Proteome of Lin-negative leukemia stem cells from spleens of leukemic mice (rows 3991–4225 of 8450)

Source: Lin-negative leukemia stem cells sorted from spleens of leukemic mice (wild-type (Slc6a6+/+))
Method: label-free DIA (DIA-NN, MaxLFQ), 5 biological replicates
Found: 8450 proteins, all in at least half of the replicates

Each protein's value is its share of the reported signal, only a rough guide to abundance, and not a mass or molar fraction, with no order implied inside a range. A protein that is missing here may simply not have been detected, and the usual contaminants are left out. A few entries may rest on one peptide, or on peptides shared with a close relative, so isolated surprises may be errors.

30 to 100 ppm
Aasdhppt, L-aminoadipate-semialdehyde dehydrogenase-phosphopantetheinyl transferase
Abcb1b, ATP-dependent translocase ABCB1
Actr5, Actin-related protein 5
Akap8l, A-kinase anchor protein 8-like
Aldh6a1, Methylmalonate-semialdehyde/malonate-semialdehyde dehydrogenase [acylating], mitochondrial
Aldoc, Fructose-bisphosphate aldolase C
Alkbh5, RNA demethylase ALKBH5
Ap1g2, AP-1 complex subunit gamma-like 2
Apobr, Apolipoprotein B receptor
Arap1, Arf-GAP with Rho-GAP domain, ANK repeat and PH domain-containing protein 1
Arhgap30, Rho GTPase-activating protein 30
Arhgef18, Rho guanine nucleotide exchange factor 18
Ascc1, Activating signal cointegrator 1 complex subunit 1
Atg2a, Autophagy-related protein 2 homolog A
Atxn3, Ataxin-3
Auh, Methylglutaconyl-CoA hydratase, mitochondrial
Bach1, Transcription regulator protein BACH1
Baiap2, BAR/IMD domain-containing adapter protein 2
Baz2b, Bromodomain adjacent to zinc finger domain protein 2B
Bcor, BCL-6 corepressor
Bmi1, Polycomb complex protein BMI-1
Bmp2k, BMP-2-inducible protein kinase
Cd177, CD177 antigen
Cd36, Platelet glycoprotein 4
Cit, Citron Rho-interacting kinase
Cog1, Conserved oligomeric Golgi complex subunit 1
Cog4, Conserved oligomeric Golgi complex subunit 4
Coq7, NADPH-dependent 3-demethoxyubiquinone 3-hydroxylase, mitochondrial
Cox16, Cytochrome c oxidase assembly protein COX16 homolog, mitochondrial
Csnk2a2, Casein kinase II subunit alpha'
Ctu1, Cytoplasmic tRNA 2-thiolation protein 1
Cul7, Cullin-7
Dcxr, L-xylulose reductase
Derl2, Derlin-2
Eapp, E2F-associated phosphoprotein
Eif4a2, Eukaryotic initiation factor 4A-II
Eif4g3, Eukaryotic translation initiation factor 4 gamma 3
Ep300, Histone acetyltransferase p300
Erg28, Ergosterol biosynthetic protein 28 homolog
Fam111a, Serine protease FAM111A
Fam114a2, Protein FAM114A2
Fam118b, Protein FAM118B
Fbxl18, F-box and leucine-rich repeat protein 18
Fcsk, L-fucose kinase
Fgd3, FYVE, RhoGEF and PH domain-containing protein 3
Fmc1, Protein FMC1 homolog
Fry, Protein furry homolog
Gata2, Endothelial transcription factor GATA-2
Gltp, Glycolipid transfer protein
Gmnn, Geminin
Golt1b, Vesicle transport protein GOT1B
Gpn1, GPN-loop GTPase 1
Gspt2, Eukaryotic peptide chain release factor GTP-binding subunit ERF3B
Gtse1, G2 and S phase-expressed protein 1
Heatr6, HEAT repeat-containing protein 6
Hk3, Hexokinase-3
Hsd17b8, (3R)-3-hydroxyacyl-CoA dehydrogenase
Hspa1l, Heat shock 70 kDa protein 1-like
Htt, Huntingtin
Ifi35, Interferon-induced 35 kDa protein homolog
Irak4, Interleukin-1 receptor-associated kinase 4
Itih2, Inter-alpha-trypsin inhibitor heavy chain H2
Jade3, Protein Jade-3
Kdm5a, Lysine-specific demethylase 5A
Lman2l, VIP36-like protein
Lonp2, Lon protease homolog 2, peroxisomal
Lpxn, Leupaxin
Man1b1, Endoplasmic reticulum mannosyl-oligosaccharide 1,2-alpha-mannosidase
Map7d1, MAP7 domain-containing protein 1
Med15, Mediator of RNA polymerase II transcription subunit 15
Med27, Mediator of RNA polymerase II transcription subunit 27
Mgat1, Alpha-1,3-mannosyl-glycoprotein 2-beta-N-acetylglucosaminyltransferase
Mmtag2, Multiple myeloma tumor-associated protein 2 homolog
Mrpl32, Large ribosomal subunit protein bL32m
Mtmr1, Phosphatidylinositol-3-phosphate phosphatase MTMR1
Mtr, Methionine synthase
Ncapg2, Condensin-2 complex subunit G2
Ndufaf5, Arginine-hydroxylase NDUFAF5, mitochondrial
Ndufaf7, Protein arginine methyltransferase NDUFAF7, mitochondrial
Nemp1, Nuclear envelope integral membrane protein 1
Nfrkb, Nuclear factor related to kappa-B-binding protein
Nipsnap2, Protein NipSnap homolog 2
Nme7, Nucleoside diphosphate kinase homolog 7
Nsmce2, E3 SUMO-protein ligase NSE2
Nudt7, Peroxisomal coenzyme A diphosphatase NUDT7
Nudt9, ADP-ribose pyrophosphatase, mitochondrial
Nufip2, FMR1-interacting protein NUFIP2
Oard1, ADP-ribose glycohydrolase OARD1
Paxbp1, PAX3- and PAX7-binding protein 1
Pcnt, Pericentrin
Pira12, Paired-Ig-like receptor A12
Pirb, Paired immunoglobulin-like receptor B
Pofut2, GDP-fucose protein O-fucosyltransferase 2
Prex1, Phosphatidylinositol 3,4,5-trisphosphate-dependent Rac exchanger 1 protein
Prkra, Interferon-inducible double-stranded RNA-dependent protein kinase activator A
Prune1, Exopolyphosphatase PRUNE1
Psd4, PH and SEC7 domain-containing protein 4
Pstpip1, Proline-serine-threonine phosphatase-interacting protein 1
Rap2b, Ras-related protein Rap-2b
Rps6kb1, Ribosomal protein S6 kinase beta-1
Rptor, Regulatory-associated protein of mTOR
Rtn4ip1, NAD(P)H oxidoreductase RTN4IP1, mitochondrial
Samd9l, Sterile alpha motif domain-containing protein 9-like
Sap130, Histone deacetylase complex subunit SAP130
Senp7, Sentrin-specific protease 7
Serpina3f, Serine protease inhibitor A3F
Serpinb6b, NK13
Sil1, Nucleotide exchange factor SIL1
Slc16a10, Monocarboxylate transporter 10
Slc16a3, Monocarboxylate transporter 4
Slc1a4, Neutral amino acid transporter A
Slc38a1, Sodium-coupled neutral amino acid symporter 1
Slmap, Sarcolemmal membrane-associated protein
Smad2, Mothers against decapentaplegic homolog 2
Sp3, Transcription factor Sp3
Spns1, Protein spinster homolog 1
Sptb, Spectrin beta chain, erythrocytic
Suox, Sulfite oxidase, mitochondrial
Taf10, Transcription initiation factor TFIID subunit 10
Tbc1d2, TBC1 domain family member 2A
Tfr2, Transferrin receptor protein 2
Timmdc1, Complex I assembly factor TIMMDC1, mitochondrial
Tmem230, Transmembrane protein 230
Tnip2, TNFAIP3-interacting protein 2
Trappc12, Trafficking protein particle complex subunit 12
Trappc13, Trafficking protein particle complex subunit 13
Trim56, E3 ubiquitin-protein ligase TRIM56
Tspan14, Tetraspanin-14
Ube2o, (E3-independent) E2 ubiquitin-conjugating enzyme UBE2O
Uckl1, Uridine-cytidine kinase-like 1
Usf1, Upstream stimulatory factor 1
Wdr73, Integrator complex assembly factor WDR73
Zcchc4, rRNA N(6)-adenosine-methyltransferase ZCCHC4
Zfand6, AN1-type zinc finger protein 6
Znf148, Zinc finger protein 148

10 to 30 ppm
Aacs, Acetoacetyl-CoA synthetase
Als2, Alsin
Ank1, Ankyrin-1
Arhgap17, Rho GTPase-activating protein 17
Asah1, Acid ceramidase
Atp11b, Phospholipid-transporting ATPase IF
Aurkb, Aurora kinase B
Bud13, BUD13 homolog
Ccnl1, Cyclin-L1
Cd151, CD151 antigen
Cd37, Leukocyte antigen CD37
Cd68, Macrosialin
Cdca5, Sororin
Chchd6, MICOS complex subunit Mic25
Cryz, Quinone oxidoreductase
Cryzl2, Quinone oxidoreductase-like protein 2
Dctd, Deoxycytidylate deaminase
Dctn3, Dynactin subunit 3
Dicer1, Endoribonuclease Dicer
Dpm3, Dolichol-phosphate mannosyltransferase subunit 3
E2f8, Transcription factor E2F8
Ecm1, Extracellular matrix protein 1
Endog, Endonuclease G, mitochondrial
Ergic2, Endoplasmic reticulum-Golgi intermediate compartment protein 2
Fahd1, Oxaloacetate tautomerase FAHD1, mitochondrial
Fam120b, Constitutive coactivator of peroxisome proliferator-activated receptor gamma
Fcer1g, High affinity immunoglobulin epsilon receptor subunit gamma
Fcho2, F-BAR domain only protein 2
Gclc, Glutamate--cysteine ligase catalytic subunit
Gimap5, GTPase IMAP family member 5
Hdhd2, Haloacid dehalogenase-like hydrolase domain-containing protein 2
Hsdl2, Hydroxysteroid dehydrogenase-like protein 2
Ifi30, Gamma-interferon-inducible lysosomal thiol reductase
Ino80e, INO80 complex subunit E
Inpp5k, Inositol polyphosphate 5-phosphatase K
Ipo8, Importin-8
Kdm6a, Lysine-specific demethylase 6A
Kyat1, Kynurenine--oxoglutarate transaminase 1
Lias, Lipoyl synthase, mitochondrial
Manba, Beta-mannosidase
Mapkapk2, MAP kinase-activated protein kinase 2
Meak7, MTOR-associated protein MEAK7
Med16, Mediator of RNA polymerase II transcription subunit 16
Med18, Mediator of RNA polymerase II transcription subunit 18
Mief1, Mitochondrial dynamics protein MID51
Mink1, Misshapen-like kinase 1
Mtpn, Myotrophin
Nbeal2, Neurobeachin-like protein 2
Ncor1, Nuclear receptor corepressor 1
Nedd4l, E3 ubiquitin-protein ligase NEDD4-like
Nelfe, Negative elongation factor E
Nisch, Nischarin
Nsd3, Histone-lysine N-methyltransferase NSD3
Orc4, Origin recognition complex subunit 4
Pdlim7, PDZ and LIM domain protein 7
Pdzd8, PDZ domain-containing protein 8
Pgm3, Phosphoacetylglucosamine mutase
Phf10, PHD finger protein 10
Plekha2, Pleckstrin homology domain-containing family A member 2
Plekhf2, Pleckstrin homology domain-containing family F member 2
Plin3, Perilipin-3
Plod3, Multifunctional procollagen lysine hydroxylase and glycosyltransferase LH3
Pole2, DNA polymerase epsilon subunit 2
Polr2m, DNA-directed RNA polymerase II subunit GRINL1A
Polr3b, DNA-directed RNA polymerase III subunit RPC2
Ppt2, Lysosomal thioesterase PPT2
Prorp, Mitochondrial ribonuclease P catalytic subunit
Prpsap2, Phosphoribosyl pyrophosphate synthase-associated protein 2
Pycr1, Pyrroline-5-carboxylate reductase 1, mitochondrial
Rab11fip1, Rab11 family-interacting protein 1
Rabggtb, Geranylgeranyl transferase type-2 subunit beta
Rbfa, Putative ribosome-binding factor A, mitochondrial
Reep4, Receptor expression-enhancing protein 4
Rock1, Rho-associated protein kinase 1
Rprd2, Regulation of nuclear pre-mRNA domain-containing protein 2
Rreb1, Ras-responsive element-binding protein 1
Sirt2, NAD-dependent protein deacetylase sirtuin-2
Sla, Src-like-adapter
Slc12a2, Solute carrier family 12 member 2
Spen, Msx2-interacting protein
Spg7, Mitochondrial inner membrane m-AAA protease component paraplegin
Spin1, Spindlin-1
Spty2d1, Protein SPT2 homolog
Taf2, Transcription initiation factor TFIID subunit 2
Tasor, Protein TASOR
Thbs1, Thrombospondin-1
Thumpd2, U6 snRNA (guanine-N(2))-methyltransferase THUMPD2
Tmod1, Tropomodulin-1
Tnfaip8l2, Tumor necrosis factor alpha-induced protein 8-like protein 2
Tom1l1, TOM1-like protein 1
Tpm4, Tropomyosin alpha-4 chain
Tprg1l, Tumor protein p63-regulated gene 1-like protein
Trabd, TraB domain-containing protein
Tut1, Speckle targeted PIP5K1A-regulated poly(A) polymerase
Usp38, Ubiquitin carboxyl-terminal hydrolase 38
Washc1, WASH complex subunit 1
Xpo6, Exportin-6
Ydjc, Carbohydrate deacetylase
Zfyve19, Abscission/NoCut checkpoint regulator
Znf280c, Zinc finger protein 280C